== Inorganic triphosphatase (ygiF) in Escherichia coli [P30871] ==

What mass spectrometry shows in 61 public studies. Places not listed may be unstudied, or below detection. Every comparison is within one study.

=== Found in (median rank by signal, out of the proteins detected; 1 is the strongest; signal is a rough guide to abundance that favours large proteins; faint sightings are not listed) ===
- cultured cells (Escherichia coli with Escherichia virus T7) | #890 of 2700 (1 study)
- cultured cells (Escherichia coli with Piromyces finnis) | #740 of 1600 (1 study)
- cultured cells | #800 of 1800 (53 studies, middle half 670 to 940)
- biofilm | #990 of 2100 (2 studies, 930 to 1000)
- cultured cells (Escherichia coli with Escherichia phage hildybeyeler) | #1100 of 2400 (1 study)

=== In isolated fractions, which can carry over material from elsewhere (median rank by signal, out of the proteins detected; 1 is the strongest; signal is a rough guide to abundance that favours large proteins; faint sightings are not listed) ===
- cultured cells, 20S particles | #78 of 1100 (1 study)
- cultured cells, protein aggregates | #180 of 2400 (1 study)
- cultured cells, ribosomes | #180 of 660 (1 study)
- cultured cells, 40S particles | #240 of 1000 (1 study)

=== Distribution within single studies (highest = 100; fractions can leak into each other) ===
- fractions of cultured cells: membrane vesicles, gradient fraction 2 100, membrane vesicles 86, membrane vesicles, gradient fraction 10 86, membrane vesicles, gradient fraction 11 85, down to membrane vesicles, gradient fraction 4 43

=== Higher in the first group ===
- EPEC-0 infection (2 h) vs uninfected [human SNU-C5 colorectal cancer cells]: 6.4-fold (n=2)
- EPEC-1 infection (2 h) vs uninfected [human SNU-C5 colorectal cancer cells]: 27-fold (n=2)
- EPEC-2 infection (2 h) vs uninfected [human SNU-C5 colorectal cancer cells]: 23-fold (n=2)
- EPEC-1 TirAA infection (2 h) vs uninfected [human SNU-C5 colorectal cancer cells]: 35-fold (n=2)